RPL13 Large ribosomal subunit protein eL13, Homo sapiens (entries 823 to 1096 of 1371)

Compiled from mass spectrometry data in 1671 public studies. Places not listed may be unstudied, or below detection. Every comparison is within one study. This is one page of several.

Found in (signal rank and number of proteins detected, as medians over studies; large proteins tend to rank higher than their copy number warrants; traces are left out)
hippocampus: no. 1000 of 4500 (4 studies, 710 to 2400)
anus: no. 760 of 2600 (1 study)
infrarenal aorta: no. 740 of 2300 (1 study)
midbrain organoids: no. 1200 of 6300 (1 study)
medulloblastoma: no. 1300 of 7700 (2 studies, 52 to 2600)
cerebellum: no. 940 of 3700 (4 studies, 640 to 1600)
MDA-MB-436 cells: no. 630 of 1600 (1 study)
kidney tubulointerstitium: no. 1300 of 6800 (1 study)
intestinal organoids: no. 550 of 1200 (2 studies, 380 to 720)
BeWo b30 cells: no. 1000 of 4000 (1 study)
PANC-1 and stellate cell co-culture: no. 760 of 2200 (1 study)
medulla oblongata: no. 880 of 2900 (1 study)
EBC-1 cells: no. 1100 of 5000 (2 studies, 360 to 1900)
occipital artery: no. 1100 of 4200 (1 study)
frontal cortex: no. 1000 of 3900 (4 studies, 630 to 2100)
SNU-475 cells: no. 520 of 1000 (1 study)
ABC-1 cells: no. 960 of 3300 (1 study)
outer foreskin: no. 410 of 600 (1 study)
metastatic tumor: no. 770 of 2100 (1 study)
cartilage: no. 430 of 620 (1 study)
skeletal muscle fibers: no. 770 of 2100 (6 studies, 520 to 1400)
placenta: no. 680 of 1600 (3 studies, 510 to 690)
acute myeloid leukemia cells: no. 1100 of 4300 (1 study)
umbilical cord blood: no. 810 of 2200 (1 study)
upper respiratory tract swabs (Homo sapiens with Severe acute respiratory syndrome coronavirus 2): no. 600 of 1200 (1 study)
tear fluid: no. 900 of 2700 (6 studies, 730 to 940)
aortic valve: no. 1100 of 3800 (1 study)
premotor cortex: no. 1100 of 3700 (1 study)
skeletal muscle: no. 820 of 2200 (15 studies, middle half 720 to 1000)
semen: no. 750 of 1800 (1 study)
sural nerve: no. 550 of 920 (1 study)
heart left ventricle: no. 1000 of 3100 (5 studies, 570 to 1400)
iPSC-derived cortical neurons: no. 1400 of 5500 (2 studies, 150 to 2600)
soleus muscle: no. 1300 of 4700 (2 studies, 600 to 2000)
coronary artery: no. 560 of 880 (1 study)
neutrophils: no. 1000 of 2800 (4 studies, 460 to 1200)
appendix: no. 850 of 2000 (1 study)
JJN-3 cells: no. 1700 of 8400 (1 study)
parietal cortex: no. 1200 of 3700 (1 study)
LM2 cells: no. 1600 of 7400 (1 study)
RT-112 cells: no. 980 of 2600 (2 studies, 950 to 1000)
temporal lobe: no. 1200 of 3800 (1 study)
dental pulp: no. 580 of 870 (1 study)
OSU-CLL cells: no. 570 of 840 (1 study)
mammary gland: no. 610 of 950 (1 study)
SUIT-2.028 cells: no. 830 of 1700 (1 study)
entorhinal cortex: no. 1400 of 4800 (1 study)
cultured adipocytes: no. 1600 of 6000 (1 study)
pancreatic cancer cell lines: no. 1200 of 3500 (1 study)
follicular fluid: no. 650 of 980 (1 study)
dermal interstitial fluid: no. 750 of 1300 (1 study)
naive pluripotent stem cells: no. 1400 of 4300 (1 study)
left ventricle myocardium: no. 1200 of 2800 (1 study)
cultured breast cell line: no. 1900 of 6900 (1 study)
NCI-H929 cells: no. 2100 of 8500 (1 study)
Patu-T cells: no. 1200 of 2800 (1 study)
femoral artery: no. 1400 of 3600 (1 study)
infected red blood cells (Plasmodium falciparum with Homo sapiens): no. 1000 of 1900 (1 study)
cervical squamous cell carcinoma cells: no. 1900 of 6300 (1 study)
occipital cortex: no. 1500 of 3800 (1 study)
blood: no. 1400 of 3400 (1 study)
oocytes: no. 1100 of 1900 (1 study)
pleura: no. 1900 of 5500 (1 study)
outer annulus fibrosus: no. 990 of 1500 (1 study)
dorsolateral prefrontal cortex: no. 1400 of 2800 (1 study)
SW1710 cells: no. 1300 of 2500 (1 study)
right atrial appendage: no. 1700 of 3900 (1 study)
VM-Cub-1 cells: no. 1300 of 2400 (1 study)
MCF7 and T47D cells: no. 2400 of 7400 (1 study)
iris: no. 1500 of 2800 (1 study)
WI-38 cells: no. 1400 of 2500 (1 study)
dental plaque (microbial community with Homo sapiens): no. 1400 of 2500 (1 study)
HFF cells infected with parasites (Toxoplasma gondii with Homo sapiens): no. 1900 of 4000 (1 study)
adrenal medulla: no. 1500 of 2400 (1 study)
motor cortex: no. 1700 of 3000 (1 study)
hepatocyte-like cells: no. 1800 of 3300 (1 study)
mammary epithelial and breast cancer cell lines: no. 2500 of 4300 (1 study)

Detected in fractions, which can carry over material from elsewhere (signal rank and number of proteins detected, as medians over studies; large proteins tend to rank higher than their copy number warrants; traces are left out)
HEK293T cells, microsomes: no. 7 of 6400 (1 study)
Huh7 cells, polysomes (Homo sapiens with Dengue virus): no. 3 of 880 (1 study)
IMR-90 cells, insoluble fraction: no. 16 of 7300 (1 study)
Huh7 cells, polysomes (Homo sapiens with Zika virus): no. 9 of 960 (1 study)
mammary epithelial cells, ribosomes: no. 10 of 880 (1 study)
Huh7 cells, polysomes (Homo sapiens with Poliovirus): no. 12 of 990 (1 study)
Huh7 cells, polysomes: no. 12 of 990 (1 study)
engineered vascular tissue, ECM-enriched extract (guanidine): no. 36 of 7800 (1 study)
HEK293 cells, polysome fractions 11-20: no. 23 of 2300 (1 study)
Expi293F cells, ribosomes: no. 10 of 410 (1 study)
virions (Zaire ebolavirus with Homo sapiens): no. 30 of 3300 (1 study)
HEK293 cells, Sarkosyl-soluble fraction: no. 33 of 3300 (1 study)
rhabdomyosarcoma cells, membranes: no. 49 of 4500 (1 study)
HEK293F cells, sucrose cushion pellet: no. 35 of 2000 (1 study)
iPSC-derived cardiac fibroblast matrix, decellularized extracellular matrix: no. 59 of 5700 (1 study)
HEK293F cells, microsomes: no. 47 of 3500 (1 study)
MDA-MB-231 cells, nucleus: no. 55 of 4600 (1 study)
umbilical vein endothelial cells, mitochondria (Homo sapiens with Acinetobacter baumannii): no. 41 of 2600 (1 study)
ARH-77 cells, cell surface: no. 41 of 2500 (1 study)
BEAS-2B cells, cytoplasm: no. 51 of 3800 (1 study)
KOPN-8 cells, cell surface: no. 43 of 2100 (1 study)
U-87 MG cells, histones: no. 17 of 320 (1 study)
HEK293 cells, polysome fractions 9-10: no. 53 of 2900 (1 study)
H1299 cells, nuclear inclusions: no. 59 of 3300 (1 study)
AMO-1 cells, cell surface: no. 53 of 2600 (3 studies, 46 to 160)
fetal cortex cerebroids, soluble ECM fraction: no. 56 of 2800 (1 study)
HEK293T cells, SDS-insoluble fraction: no. 18 of 280 (1 study)
engineered vascular tissue, soluble extract: no. 100 of 8100 (1 study)
L363 cells, cell surface: no. 61 of 3000 (1 study)
BEL-1 cells, cell surface: no. 54 of 2300 (1 study)
MRC-5 cells, membranes: no. 60 of 2800 (1 study)
BV-173 cells, cell surface: no. 61 of 2500 (1 study)
SH-SY5Y cells, plasma membrane: no. 84 of 4600 (1 study)
A549 cells, early endosomes (Homo sapiens with Influenza A virus): no. 110 of 7400 (1 study)
myeloma plasma cells, cell surface: no. 57 of 2000 (1 study)
myoblasts, membranes: no. 70 of 3000 (1 study)
U2OS cells, microtubule-enriched residue: no. 71 of 2800 (1 study)
MM.1S cells, cell surface: no. 72 of 2900 (1 study)
T128 cells, cell surface: no. 71 of 2800 (1 study)
HL-60 cells, nucleus: no. 59 of 1900 (1 study)
RPMI 8226 cells, cell surface: no. 74 of 2900 (2 studies, 50 to 98)
EBV B lymphoblastoid cells, cell surface: no. 72 of 2700 (1 study)
SH-SY5Y cells, extracellular neuromelanin-like granules: no. 61 of 1900 (1 study)
coronary artery endothelial cells, nucleus: no. 49 of 1200 (1 study)
fibroblasts, ribosomes: no. 30 of 400 (1 study)
endometrial tumor, extracellular vesicles: no. 46 of 900 (1 study)
TOM-1 cells, cell surface: no. 75 of 2300 (1 study)
BLaER1 cells, chromatin: no. 110 of 4800 (1 study)
U2OS cells, SDS-insoluble fraction: no. 50 of 1000 (1 study)
MIA PaCa-2 cells, membranes: no. 76 of 2300 (1 study)
foreskin fibroblasts, cytoplasm: no. 120 of 5900 (1 study)
SK-N-BE(2)-C cells, plasma membrane: no. 110 of 4900 (1 study)
HEK293F cells, cytoplasm: no. 120 of 5700 (1 study)
SEM cells, cell surface: no. 80 of 2400 (1 study)
RS4;11 cells, cell surface: no. 85 of 2600 (1 study)
NCCIT cells, membranes: no. 97 of 3400 (1 study)
BEAS-2B cells, nucleus: no. 100 of 3600 (1 study)
HEK293T cells, polyG inclusions: no. 39 of 520 (1 study)
MDA-MB-231 cells, membranes: no. 110 of 4300 (1 study)
HEK293 cells, extracellular vesicles: no. 49 of 770 (1 study)
SUP-B15 cells, cell surface: no. 86 of 2300 (1 study)
glioblastoma cells, mitochondria-associated membranes: no. 160 of 7500 (1 study)
K562 cells, mitochondria insoluble fraction: no. 96 of 2700 (1 study)
KE-37 cells, centrosomes: no. 110 of 3000 (1 study)
liver, microsomes: no. 120 of 3800 (1 study)
SK-N-AS cells, plasma membrane: no. 130 of 4400 (1 study)
NLF cells, plasma membrane: no. 130 of 4300 (1 study)
AC16 cells, extracellular vesicles: no. 91 of 2000 (1 study)
MDA-MB-231 cells, cytosol: no. 140 of 4200 (1 study)
NBL-S cells, plasma membrane: no. 150 of 4800 (1 study)
HEK293T cells, virus-like particles: no. 21 of 93 (1 study)
MCF-7 cells, extracellular vesicles: no. 100 of 2100 (3 studies, 86 to 250)
Ewing sarcoma xenograft tumors, plasma membrane (Homo sapiens with Mus musculus): no. 96 of 1800 (1 study)
K562 cells, extracellular vesicles: no. 94 of 1700 (2 studies, 74 to 110)
REH cells, cell surface: no. 110 of 2300 (1 study)
SUM159PT cells, lipid droplets: no. 58 of 620 (1 study)
PNT2 cells, membranes: no. 130 of 3000 (1 study)
HT-1197 cells, amyloid fraction: no. 90 of 1500 (1 study)
endothelial cells, soluble fraction: no. 54 of 530 (1 study)
HCT116 cells, membranes: no. 140 of 3100 (2 studies, 110 to 160)
ARPE-19 cells, early endosomes: no. 120 of 2600 (1 study)
HEK293 cells, nucleoplasm: no. 150 of 3700 (2 studies, 63 to 240)
kidney organoids, cellular fraction: no. 160 of 4100 (1 study)
trophectoderm stem cells, nanovesicles: no. 110 of 2100 (1 study)
16HBE14o- cells, extracellular vesicles: no. 72 of 830 (1 study)
H1299 cells, extracellular vesicles: no. 64 of 640 (1 study)
K562 cells, mitochondria soluble fraction: no. 120 of 2200 (1 study)
angular gyrus, sarkosyl-insoluble fraction: no. 220 of 7500 (1 study)
foreskin fibroblasts, nucleus: no. 170 of 4500 (1 study)
kidney organoids, extracellular matrix: no. 160 of 3500 (1 study)
CD138+ myeloma plasma cells, cell surface: no. 61 of 510 (1 study)
16HBE14o- cells, microvesicles: no. 170 of 3800 (1 study)
vascular smooth muscle cells, extracellular vesicles: no. 170 of 3900 (1 study)
endothelial cells, extracellular vesicles: no. 94 of 1100 (1 study)
HCT116 cells, cytoplasm: no. 160 of 3200 (1 study)
SK-BR-3 cells, membranes: no. 140 of 2500 (1 study)
MOLM-14 cells, extracellular vesicles: no. 150 of 2800 (1 study)
HEK293 cells, exported nanoparticle-condensate complexes: no. 150 of 2500 (1 study)
Huh7 cells, cytoplasm: no. 220 of 5700 (1 study)
HEK293T cells, extracellular vesicles: no. 140 of 2300 (4 studies, 48 to 250)
HEK293F cells, nucleus: no. 210 of 5100 (1 study)
RPE-1 cells, cell-derived extracellular matrix: no. 100 of 1200 (1 study)
HEK293F cells, cytosol: no. 160 of 2900 (1 study)
THP-1 macrophages, lipid droplets: no. 120 of 1600 (1 study)
IMR-5 cells, plasma membrane: no. 200 of 4500 (1 study)
Jurkat cells, extracellular vesicles: no. 170 of 3100 (2 studies, 160 to 180)
LoVo cells, extracellular vesicles: no. 140 of 2000 (1 study)
C-33 A cells, cytoplasm: no. 150 of 2300 (1 study)
lung adenocarcinoma cell lines, membranes: no. 140 of 2200 (1 study)
A549 cells, late endosomes (Homo sapiens with Influenza A virus): no. 270 of 7200 (1 study)
stomach, ultrafiltrate below 10 kDa: no. 130 of 1700 (1 study)
KG-1a cells, SMA-resistant membranes: no. 170 of 2700 (1 study)
umbilical vein endothelial cells, mitochondria: no. 180 of 2900 (1 study)
HEK293 cells, cytosol: no. 200 of 3500 (1 study)
16HBE14o- cells, microvesicles (Homo sapiens with Mycobacteroides abscessus): no. 230 of 4500 (1 study)
induced pluripotent stem cells, mitochondria-enriched membranes: no. 200 of 3300 (1 study)
fibroblasts, organelles: no. 290 of 6700 (1 study)
activated naive B cells, cytoplasm: no. 87 of 560 (1 study)
prostate cancer cells, culture medium: no. 220 of 3600 (2 studies, 140 to 310)
AGS cells, extracellular vesicles: no. 140 of 1400 (1 study)
neuroblastoma tumoroids, culture medium: no. 130 of 1200 (1 study)
NCI-H358 tumoroids, extracellular matrix extract: no. 190 of 2500 (1 study)
neuroblastoma xenograft, plasma membrane: no. 250 of 4300 (1 study)
lung, insoluble fraction: no. 140 of 1400 (1 study)
ARPE-19 cells, late endosomes: no. 190 of 2400 (1 study)
HT-29 cells, extracellular vesicles: no. 180 of 2300 (1 study)
KBM-7 cells, chromatin: no. 220 of 3200 (1 study)
stomach, ultrafiltrate fraction (<10 kDa): no. 79 of 410 (1 study)
U2OS cells, mitochondria-enriched membranes: no. 240 of 3900 (1 study)
fibroblasts, organelles (Homo sapiens with Murine respirovirus): no. 320 of 6700 (1 study)
SH-SY5Y cells, cell surface: no. 200 of 2300 (1 study)
fibroblasts, mitochondria-enriched membranes: no. 220 of 3100 (1 study)
U2OS cells, nucleus: no. 200 of 2300 (2 studies, 120 to 270)
LAPC-4 cells, extracellular vesicles: no. 310 of 5600 (1 study)
MCF7 cells, nucleus: no. 130 of 980 (1 study)
C91/PL cells, virions (Homo sapiens with Human T-lymphotropic virus 1): no. 190 of 2100 (1 study)
NGP cells, plasma membrane: no. 310 of 5500 (1 study)
activated naive B cells, membranes: no. 71 of 290 (1 study)
HCT116 cells, nucleus: no. 250 of 3500 (3 studies, 140 to 290)
lung fibroblasts, extracellular matrix: no. 120 of 850 (1 study)
AGS cells, extracellular vesicles (Homo sapiens with Helicobacter pylori): no. 170 of 1600 (1 study)
HEK293 cells, chromatin: no. 290 of 4500 (1 study)
substantia nigra, neuromelanin granules: no. 180 of 1800 (1 study)
appendix, lysosome-enriched fraction: no. 200 of 2100 (1 study)
MDA-MB-231 cells, extracellular vesicles: no. 200 of 2000 (4 studies, 58 to 450)
liver, low-speed pellet: no. 270 of 3600 (1 study)
HCT116 cells, mitochondria: no. 240 of 2700 (1 study)
SK-OV-3 cells, extracellular vesicles: no. 160 of 1200 (1 study)
SiHa cells, cytoplasm: no. 210 of 2200 (1 study)
U2OS cells, chromatin: no. 280 of 3600 (2 studies, 110 to 440)
activated naive B cells, organelles: no. 100 of 470 (1 study)
breast fibroblasts, extracellular vesicles: no. 160 of 1100 (1 study)
iPSC-derived astrocytes, extracellular vesicles (Homo sapiens with JC polyomavirus): no. 290 of 3600 (1 study)
RL95-2 cells, extracellular vesicles: no. 190 of 1400 (1 study)
A549 cells, nucleus: no. 200 of 1500 (1 study)
KM12L4a cells, culture medium: no. 270 of 2700 (1 study)
MEG-01 cells, secretome: no. 250 of 2300 (1 study)
cerebral cortex, microvessels: no. 410 of 6100 (1 study)
HF-TERT fibroblasts, cell surface (Homo sapiens with human cytomegalovirus): no. 230 of 1700 (1 study)
Expi293F cells, extracellular vesicles: no. 290 of 2900 (1 study)
circulating angiogenic cells, culture medium: no. 180 of 1100 (1 study)
HaCaT cells, culture medium: no. 200 of 1300 (1 study)
brain microvascular endothelial cells, extracellular vesicles (Homo sapiens with Escherichia coli): no. 200 of 1200 (1 study)
liver, RIPA-insoluble fraction: no. 220 of 1600 (1 study)
breast cancer bone metastatic cells, Dact1 condensates: no. 190 of 1100 (1 study)
THP-1 macrophages, culture medium: no. 150 of 700 (2 studies, 23 to 280)
Kelly cells, plasma membrane: no. 340 of 3400 (1 study)
K562 cells, mitochondria: no. 330 of 3100 (1 study)
Capan-2 cells, culture medium: no. 140 of 560 (1 study)
pancreatic stellate cells, culture medium: no. 280 of 2100 (1 study)
HAP1 cells, mitochondria: no. 320 of 2700 (1 study)
apoptotic bodies, extracellular vesicles: no. 290 of 2200 (1 study)
cingulate gyrus, sarkosyl-insoluble fraction: no. 210 of 1100 (1 study)
PLB-985 cells, extracellular vesicles: no. 250 of 1500 (1 study)
U937 cells, culture medium: no. 290 of 2100 (1 study)
Caco-2 cells, membranes: no. 330 of 2600 (1 study)
T-47D cells, extracellular vesicles: no. 170 of 690 (1 study)
NB-EBC1 cells, plasma membrane: no. 460 of 5000 (1 study)
brain microvascular endothelial cells, extracellular vesicles: no. 300 of 2200 (2 studies, 200 to 410)
fibroblasts, mitochondria: no. 320 of 2300 (1 study)
colorectal cancer cell lines, culture medium: no. 430 of 4100 (1 study)
HD-MB03 cells, nucleus: no. 320 of 2200 (1 study)
HIPEC cells, extracellular vesicles (Homo sapiens with Human betaherpesvirus 5): no. 330 of 2300 (1 study)
HEK293 cells, soluble fraction: no. 460 of 4300 (1 study)
Jurkat cells, nucleus: no. 300 of 1900 (1 study)
HEK293T cells, mitoribosomes: no. 170 of 580 (1 study)
HEK293T cells, FUS droplets: no. 350 of 2400 (1 study)
placental mesenchymal stromal cells, extracellular vesicles: no. 210 of 880 (1 study)
PLB-985 cells, extracellular vesicles (Homo sapiens with Aspergillus fumigatus): no. 280 of 1500 (1 study)
HEK293T cells, mitochondria: no. 380 of 2800 (3 studies, 310 to 400)
MDA-MB-231 cells, mitochondria: no. 330 of 2100 (1 study)
cardiac progenitor cells, extracellular vesicles: no. 220 of 880 (1 study)
HCT116 cells, nucleoli: no. 230 of 970 (1 study)
HAP1 cells, nucleus: no. 370 of 2400 (1 study)
pancreatic cancer stem cells, culture medium: no. 280 of 1400 (1 study)
HEK293 cells, mitochondria: no. 420 of 3100 (6 studies, 91 to 680)
HepaRG cells, culture medium: no. 190 of 640 (1 study)